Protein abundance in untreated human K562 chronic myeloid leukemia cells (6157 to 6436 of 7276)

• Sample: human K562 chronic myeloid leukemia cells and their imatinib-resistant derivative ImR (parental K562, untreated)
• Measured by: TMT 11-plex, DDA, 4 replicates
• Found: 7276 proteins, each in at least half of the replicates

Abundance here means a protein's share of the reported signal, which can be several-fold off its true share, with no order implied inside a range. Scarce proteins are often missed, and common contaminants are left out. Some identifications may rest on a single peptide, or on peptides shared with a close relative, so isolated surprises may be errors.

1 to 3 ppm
• ADIPOR2 – Adiponectin receptor protein 2 [Q86V24]
• AGGF1 – Angiogenic factor with G patch and FHA domains 1 [Q8N302]
• AHCYL2 – Adenosylhomocysteinase 3 [Q96HN2]
• ALDH1L1 – Cytosolic 10-formyltetrahydrofolate dehydrogenase [O75891]
• ALG11 – GDP-Man:Man(3)GlcNAc(2)-PP-Dol alpha-1,2-mannosyltransferase [Q2TAA5]
• ANGEL1 – Protein angel homolog 1 [Q9UNK9]
• ANGEL2 – Protein angel homolog 2 [Q5VTE6]
• AOC2 – Amine oxidase [copper-containing] 2 [O75106]
• AP1AR – AP-1 complex-associated regulatory protein [Q63HQ0]
• AP5B1 – AP-5 complex subunit beta-1 [Q2VPB7]
• APC – Adenomatous polyposis coli protein [P25054]
• ARB2A – Cotranscriptional regulator ARB2A [Q8WUF8]
• ARL13B – ADP-ribosylation factor-like protein 13B [Q3SXY8]
• ARPP19 – cAMP-regulated phosphoprotein 19 [P56211]
• ARRDC4 – Arrestin domain-containing protein 4 [Q8NCT1]
• ATF6 – Cyclic AMP-dependent transcription factor ATF-6 alpha [P18850]
• ATG101 – Autophagy-related protein 101 [Q9BSB4]
• ATP11A – Phospholipid-transporting ATPase IH [P98196]
• ATRN – Attractin [O75882]
• AXIN1 – Axin-1 [O15169]
• AXL – Tyrosine-protein kinase receptor UFO [P30530]
• B4GAT1 – Beta-1,4-glucuronyltransferase 1 [O43505]
• BACC1 – BPTF-associated chromatin complex component 1 [Q8IXM2]
• BAD – Bcl2-associated agonist of cell death [Q92934]
• BAK1 – Bcl-2 homologous antagonist/killer [Q16611]
• BCORL1 – BCL-6 corepressor-like protein 1 [Q5H9F3]
• BNIP1 – Vesicle transport protein SEC20 [Q12981]
• C15orf40 – UPF0235 protein C15orf40 [Q8WUR7]
• C1orf174 – UPF0688 protein C1orf174 [Q8IYL3]
• C2CD2 – C2 domain-containing protein 2 [Q9Y426]
• C4orf33 – UPF0462 protein C4orf33 [Q8N1A6]
• CASP8AP2 – CASP8-associated protein 2 [Q9UKL3]
• CD276 – CD276 antigen [Q5ZPR3]
• CDT1 – DNA replication factor Cdt1 [Q9H211]
• CENPO – Centromere protein O [Q9BU64]
• CENPQ – Centromere protein Q [Q7L2Z9]
• CEP57 – Centrosomal protein of 57 kDa [Q86XR8]
• CFAP418 – Cilia- and flagella-associated protein 418 [Q96NL8]
• CHD9 – Chromodomain-helicase-DNA-binding protein 9 [Q3L8U1]
• CHKB – Choline/ethanolamine kinase [Q9Y259]
• CKM – Creatine kinase M-type [P06732]
• CLCN5 – H(+)/Cl(-) exchange transporter 5 [P51795]
• CLN8 – Protein CLN8 [Q9UBY8]
• CNPY4 – Protein canopy homolog 4 [Q8N129]
• CNRIP1 – CB1 cannabinoid receptor-interacting protein 1 [Q96F85]
• CNTN1 – Contactin-1 [Q12860]
• COL10A1 – Collagen alpha-1(X) chain [Q03692]
• CPAP – Centrosomal P4.1-associated protein [Q9HC77]
• CPB2 – Carboxypeptidase B2 [Q96IY4]
• CPNE2 – Copine-2 [Q96FN4]
• CREB3L2 – Cyclic AMP-responsive element-binding protein 3-like protein 2 [Q70SY1]
• CRTC3 – CREB-regulated transcription coactivator 3 [Q6UUV7]
• CST3 – Cystatin-C [P01034]
• CTSF – Cathepsin F [Q9UBX1]
• DGCR2 – Integral membrane protein DGCR2/IDD [P98153]
• DHRS13 – Dehydrogenase/reductase SDR family member 13 [Q6UX07]
• DHX32 – Putative pre-mRNA-splicing factor ATP-dependent RNA helicase DHX32 [Q7L7V1]
• DNAAF2 – Protein kintoun [Q9NVR5]
• DOK2 – Docking protein 2 [O60496]
• DOT1L – Histone-lysine N-methyltransferase, H3 lysine-79 specific [Q8TEK3]
• DVL1 – Segment polarity protein dishevelled homolog DVL-1 [O14640]
• EFCAB14 – EF-hand calcium-binding domain-containing protein 14 [O75071]
• ELF4 – ETS-related transcription factor Elf-4 [Q99607]
• EPC1 – Enhancer of polycomb homolog 1 [Q9H2F5]
• EPC2 – Enhancer of polycomb homolog 2 [Q52LR7]
• EPX – Eosinophil peroxidase [P11678]
• ERICH1 – Glutamate-rich protein 1 [Q86X53]
• ESCO2 – N-acetyltransferase ESCO2 [Q56NI9]
• EXD2 – Exonuclease 3'-5' domain-containing protein 2 [Q9NVH0]
• EXTL2 – Exostosin-like 2 [Q9UBQ6]
• FAAP100 – Fanconi anemia core complex-associated protein 100 [Q0VG06]
• FABP6 – Gastrotropin [P51161]
• FAHD2B – Oxaloacetate tautomerase FAHD2B, mitochondrial [Q6P2I3]
• FANCB – Fanconi anemia group B protein [Q8NB91]
• FBP1 – Fructose-1,6-bisphosphatase 1 [P09467]
• FBXW8 – F-box/WD repeat-containing protein 8 [Q8N3Y1]
• FNDC3B – Fibronectin type III domain-containing protein 3B [Q53EP0]
• GAB1 – GRB2-associated-binding protein 1 [Q13480]
• GABARAP – Gamma-aminobutyric acid receptor-associated protein [O95166]
• GCHFR – GTP cyclohydrolase 1 feedback regulatory protein [P30047]
• GDAP1 – Ganglioside-induced differentiation-associated protein 1 [Q8TB36]
• GGCX – Vitamin K-dependent gamma-carboxylase [P38435]
• GLCCI1 – Glucocorticoid-induced transcript 1 protein [Q86VQ1]
• GOSR1 – Golgi SNAP receptor complex member 1 [O95249]
• GPAM – Glycerol-3-phosphate acyltransferase 1, mitochondrial [Q9HCL2]
• GPATCH2 – G patch domain-containing protein 2 [Q9NW75]
• GPS2 – G protein pathway suppressor 2 [Q13227]
• GRAMD4 – GRAM domain-containing protein 4 [Q6IC98]
• GYG2 – Glycogenin-2 [O15488]
• HAUS3 – HAUS augmin-like complex subunit 3 [Q68CZ6]
• HDAC8 – Histone deacetylase 8 [Q9BY41]
• HDDC2 – 5'-deoxynucleotidase HDDC2 [Q7Z4H3]
• HSPA2 – Heat shock-related 70 kDa protein 2 [P54652]
• HUS1 – Checkpoint protein HUS1 [O60921]
• ICE1 – Little elongation complex subunit 1 [Q9Y2F5]
• ICE2 – Little elongation complex subunit 2 [Q659A1]
• IFRD2 – Interferon-related developmental regulator 2 [Q12894]
• IGF2 – Insulin-like growth factor 2 [P01344]
• IGFBP4 – Insulin-like growth factor-binding protein 4 [P22692]
• IMMP1L – Mitochondrial inner membrane protease subunit 1 [Q96LU5]
• ING2 – Inhibitor of growth protein 2 [Q9H160]
• INTS6L – Integrator complex subunit 6-like [Q5JSJ4]
• ISCA1 – Iron-sulfur cluster assembly 1 homolog, mitochondrial [Q9BUE6]
• ITM2B – Integral membrane protein 2B [Q9Y287]
• ITPR3 – Inositol 1,4,5-trisphosphate-gated calcium channel ITPR3 [Q14573]
• JTB – Protein JTB [O76095]
• KANSL1 – KAT8 regulatory NSL complex subunit 1 [Q7Z3B3]
• KCTD5 – BTB/POZ domain-containing protein KCTD5 [Q9NXV2]
• KDM4A – Lysine-specific demethylase 4A [O75164]
• KIAA1191 – Putative monooxygenase p33MONOX [Q96A73]
• KIF13A – Kinesin-like protein KIF13A [Q9H1H9]
• KIR2DL1 – Killer cell immunoglobulin-like receptor 2DL1 [P43626]
• KLHDC3 – Kelch domain-containing protein 3 [Q9BQ90]
• KLHL11 – Kelch-like protein 11 [Q9NVR0]
• KLKB1 – Plasma kallikrein [P03952]
• LAMC1 – Laminin subunit gamma-1 [P11047]
• LAMTOR1 – Ragulator complex protein LAMTOR1 [Q6IAA8]
• LAPTM4B – Lysosomal-associated transmembrane protein 4B [Q86VI4]
• LEPR – Leptin receptor [P48357]
• LRRC8E – Volume-regulated anion channel subunit LRRC8E [Q6NSJ5]
• LY6E – Lymphocyte antigen 6E [Q16553]
• MAD2L2 – Mitotic spindle assembly checkpoint protein MAD2B [Q9UI95]
• MANEA – Glycoprotein endo-alpha-1,2-mannosidase [Q5SRI9]
• MAP2K3 – Dual specificity mitogen-activated protein kinase kinase 3 [P46734]
• MAP7 – Ensconsin [Q14244]
• MARF1 – Meiosis regulator and mRNA stability factor 1 [Q9Y4F3]
• MASP1 – Mannan-binding lectin serine protease 1 [P48740]
• MAST3 – Microtubule-associated serine/threonine-protein kinase 3 [O60307]
• MBTPS1 – Membrane-bound transcription factor site-1 protease [Q14703]
• MED26 – Mediator of RNA polymerase II transcription subunit 26 [O95402]
• MED29 – Mediator of RNA polymerase II transcription subunit 29 [Q9NX70]
• MEF2C – Myocyte-specific enhancer factor 2C [Q06413]
• METTL2A – tRNA N(3)-cytidine methyltransferase METTL2A [Q96IZ6]
• MFSD14A – Hippocampus abundant transcript 1 protein [Q96MC6]
• MICOS10 – MICOS complex subunit MIC10 [Q5TGZ0]
• MIER2 – Mesoderm induction early response protein 2 [Q8N344]
• MKRN1 – E3 ubiquitin-protein ligase makorin-1 [Q9UHC7]
• MLLT11 – Protein AF1q [Q13015]
• MLXIP – MLX-interacting protein [Q9HAP2]
• MON1A – Vacuolar fusion protein MON1 homolog A [Q86VX9]
• MRPL17 – Large ribosomal subunit protein bL17m [Q9NRX2]
• MRPS14 – Small ribosomal subunit protein uS14m [O60783]
• MST1 – Hepatocyte growth factor-like protein [P26927]
• MT-CO1 – Cytochrome c oxidase subunit 1 [P00395]
• MTG2 – Mitochondrial ribosome-associated GTPase 2 [Q9H4K7]
• MTURN – Maturin [Q8N3F0]
• MYEF2 – Myelin expression factor 2 [Q9P2K5]
• NEIL2 – Endonuclease 8-like 2 [Q969S2]
• NIPSNAP1 – Protein NipSnap homolog 1 [Q9BPW8]
• NR1I3 – Nuclear receptor subfamily 1 group I member 3 [Q14994]
• NT5C3B – 7-methylguanosine phosphate-specific 5'-nucleotidase [Q969T7]
• NUBPL – Iron-sulfur cluster transfer protein NUBPL [Q8TB37]
• NUDT2 – Bis(5'-nucleosyl)-tetraphosphatase [asymmetrical] [P50583]
• OBI1 – ORC ubiquitin ligase 1 [Q5W0B1]
• ODC1 – Ornithine decarboxylase [P11926]
• PACSIN3 – Protein kinase C and casein kinase substrate in neurons protein 3 [Q9UKS6]
• PANK3 – Pantothenate kinase 3 [Q9H999]
• PASK – PAS domain-containing serine/threonine-protein kinase [Q96RG2]
• PHACTR2 – Phosphatase and actin regulator 2 [O75167]
• PIGH – Phosphatidylinositol N-acetylglucosaminyltransferase subunit H [Q14442]
• PIGQ – Phosphatidylinositol N-acetylglucosaminyltransferase subunit Q [Q9BRB3]
• PIGW – Glucosaminyl-phosphatidylinositol-acyltransferase PIGW [Q7Z7B1]
• PIP4P2 – Type 2 phosphatidylinositol 4,5-bisphosphate 4-phosphatase [Q8N4L2]
• PIP5K1C – Phosphatidylinositol 4-phosphate 5-kinase type-1 gamma [O60331]
• POGK – Pogo transposable element with KRAB domain [Q9P215]
• POLL – DNA polymerase lambda [Q9UGP5]
• POLR2J – DNA-directed RNA polymerase II subunit RPB11-a [P52435]
• PON3 – Serum paraoxonase/lactonase 3 [Q15166]
• POTEF – POTE ankyrin domain family member F [A5A3E0]
• PPP1R14A – Protein phosphatase 1 regulatory subunit 14A [Q96A00]
• PSMB9 – Proteasome subunit beta type-9 [P28065]
• PSRC1 – Proline/serine-rich coiled-coil protein 1 [Q6PGN9]
• RAB11A – Ras-related protein Rab-11A [P62491]
• RAB2B – Ras-related protein Rab-2B [Q8WUD1]
• RAB5IF – GEL complex subunit OPTI [Q9BUV8]
• RABL2A – Rab-like protein 2A [Q9UBK7]
• RAD51D – DNA repair protein RAD51 homolog 4 [O75771]
• RAPGEF2 – Rap guanine nucleotide exchange factor 2 [Q9Y4G8]
• RARA – Retinoic acid receptor alpha [P10276]
• RAVER2 – Ribonucleoprotein PTB-binding 2 [Q9HCJ3]
• RBFA – Putative ribosome-binding factor A, mitochondrial [Q8N0V3]
• RC3H1 – Roquin-1 [Q5TC82]
• RFX7 – DNA-binding protein RFX7 [Q2KHR2]
• RIDA – 2-iminobutanoate/2-iminopropanoate deaminase [P52758]
• RNF10 – E3 ubiquitin-protein ligase RNF10 [Q8N5U6]
• RNF141 – RING finger protein 141 [Q8WVD5]
• RNF170 – E3 ubiquitin-protein ligase RNF170 [Q96K19]
• RTL8C – Retrotransposon Gag-like protein 8C [A6ZKI3]
• RUFY2 – RUN and FYVE domain-containing protein 2 [Q8WXA3]
• SAGE1 – Sarcoma antigen 1 [Q9NXZ1]
• SDC4 – Syndecan-4 [P31431]
• SEC61G – Protein transport protein Sec61 subunit gamma [P60059]
• SECISBP2 – Selenocysteine insertion sequence-binding protein 2 [Q96T21]
• SELENOT – Thioredoxin reductase-like selenoprotein T [P62341]
• SEPHS2 – Selenide, water dikinase 2 [Q99611]
• SEPTIN3 – Neuronal-specific septin-3 [Q9UH03]
• SHBG – Sex hormone-binding globulin [P04278]
• SIN3B – Paired amphipathic helix protein Sin3b [O75182]
• SIRT3 – NAD-dependent protein deacetylase sirtuin-3, mitochondrial [Q9NTG7]
• SLC6A8 – Sodium- and chloride-dependent creatine transporter 1 [P48029]
• SLC7A11 – Cystine/glutamate transporter [Q9UPY5]
• SMAD1 – Mothers against decapentaplegic homolog 1 [Q15797]
• SMYD4 – Protein-lysine N-methyltransferase SMYD4 [Q8IYR2]
• SNRNP48 – U11/U12 small nuclear ribonucleoprotein 48 kDa protein [Q6IEG0]
• SNTA1 – Alpha-1-syntrophin [Q13424]
• SNX11 – Sorting nexin-11 [Q9Y5W9]
• SNX19 – Sorting nexin-19 [Q92543]
• SNX33 – Sorting nexin-33 [Q8WV41]
• SOSTDC1 – Sclerostin domain-containing protein 1 [Q6X4U4]
• SPDL1 – Protein Spindly [Q96EA4]
• SPPL2B – Signal peptide peptidase-like 2B [Q8TCT7]
• SPR – Sepiapterin reductase [P35270]
• SPRTN – DNA-dependent metalloprotease SPRTN [Q9H040]
• SRSF8 – Serine/arginine-rich splicing factor 8 [Q9BRL6]
• SSBP2 – Single-stranded DNA-binding protein 2 [P81877]
• STX17 – Syntaxin-17 [P56962]
• STX6 – Syntaxin-6 [O43752]
• SULT1C2 – Sulfotransferase 1C2 [O00338]
• TBC1D22B – TBC1 domain family member 22B [Q9NU19]
• TENT5C – Terminal nucleotidyltransferase 5C [Q5VWP2]
• TEX30 – Testis-expressed protein 30 [Q5JUR7]
• TICRR – Treslin [Q7Z2Z1]
• TIMM10 – Mitochondrial import inner membrane translocase subunit Tim10 [P62072]
• TMCO3 – Transmembrane and coiled-coil domain-containing protein 3 [Q6UWJ1]
• TMCO6 – Transmembrane and coiled-coil domain-containing protein 6 [Q96DC7]
• TMEM102 – Transmembrane protein 102 [Q8N9M5]
• TMEM167B – Protein kish-B [Q9NRX6]
• TMEM186 – Transmembrane protein 186 [Q96B77]
• TMEM222 – Transmembrane protein 222 [Q9H0R3]
• TNFRSF1B – Tumor necrosis factor receptor superfamily member 1B [P20333]
• TNIP1 – TNFAIP3-interacting protein 1 [Q15025]
• TNRC6C – Trinucleotide repeat-containing gene 6C protein [Q9HCJ0]
• TOMM7 – Mitochondrial import receptor subunit TOM7 homolog [Q9P0U1]
• TOP1MT – DNA topoisomerase I, mitochondrial [Q969P6]
• TPD52 – Tumor protein D52 [P55327]
• TPRG1L – Tumor protein p63-regulated gene 1-like protein [Q5T0D9]
• TPRKB – EKC/KEOPS complex subunit TPRKB [Q9Y3C4]
• TRAF3IP1 – TRAF3-interacting protein 1 [Q8TDR0]
• TRHDE – Thyrotropin-releasing hormone-degrading ectoenzyme [Q9UKU6]
• TRIM23 – E3 ubiquitin-protein ligase TRIM23 [P36406]
• TRIOBP – TRIO and F-actin-binding protein [Q9H2D6]
• TRMT61B – tRNA (adenine(58)-N(1))-methyltransferase, mitochondrial [Q9BVS5]
• TRPC4AP – Short transient receptor potential channel 4-associated protein [Q8TEL6]
• TRPM7 – Transient receptor potential cation channel subfamily M member 7 [Q96QT4]
• TSPAN11 – Tetraspanin-11 [A1L157]
• TTC21B – Tetratricopeptide repeat protein 21B [Q7Z4L5]
• TUBGCP5 – Gamma-tubulin complex component 5 [Q96RT8]
• TXNDC15 – Thioredoxin domain-containing protein 15 [Q96J42]
• TXNDC2 – Thioredoxin domain-containing protein 2 [Q86VQ3]
• TXNL4B – Thioredoxin-like protein 4B [Q9NX01]
• TYRO3 – Tyrosine-protein kinase receptor TYRO3 [Q06418]
• UBA7 – Ubiquitin-like modifier-activating enzyme 7 [P41226]
• UBOX5 – RING finger protein 37 [O94941]
• UPF3A – Regulator of nonsense transcripts 3A [Q9H1J1]
• USP12 – Ubiquitin carboxyl-terminal hydrolase 12 [O75317]
• USP13 – Ubiquitin carboxyl-terminal hydrolase 13 [Q92995]
• USP33 – Ubiquitin carboxyl-terminal hydrolase 33 [Q8TEY7]
• UXS1 – UDP-glucuronic acid decarboxylase 1 [Q8NBZ7]
• WDR47 – WD repeat-containing protein 47 [O94967]
• ZBTB34 – Zinc finger and BTB domain-containing protein 34 [Q8NCN2]
• ZNF264 – Zinc finger protein 264 [O43296]
• ZNF292 – Zinc finger protein 292 [O60281]
• ZNF407 – Zinc finger protein 407 [Q9C0G0]
• ZNF595 – Zinc finger protein 595 [Q8IYB9]
• ZNF639 – Zinc finger protein 639 [Q9UID6]
• ZNF689 – Zinc finger protein 689 [Q96CS4]
• ZNF691 – Zinc finger protein 691 [Q5VV52]
• ZNF845 – Zinc finger protein 845 [Q96IR2]
• ZYG11B – Protein zyg-11 homolog B [Q9C0D3]

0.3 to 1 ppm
• APBA2 – Amyloid-beta A4 precursor protein-binding family A member 2 [Q99767]
• APOL2 – Apolipoprotein L2 [Q9BQE5]
• APPL2 – DCC-interacting protein 13-beta [Q8NEU8]
• COX7C – Cytochrome c oxidase subunit 7C, mitochondrial [P15954]
• KIAA0513 – Uncharacterized protein KIAA0513 [O60268]
• MCM8 – DNA helicase MCM8 [Q9UJA3]
• NLRX1 – NLR family member X1 [Q86UT6]
• RGS14 – Regulator of G-protein signaling 14 [O43566]
• SIGMAR1 – Sigma non-opioid intracellular receptor 1 [Q99720]
• VEZT – Vezatin [Q9HBM0]
• ZBTB16 – Zinc finger and BTB domain-containing protein 16 [Q05516]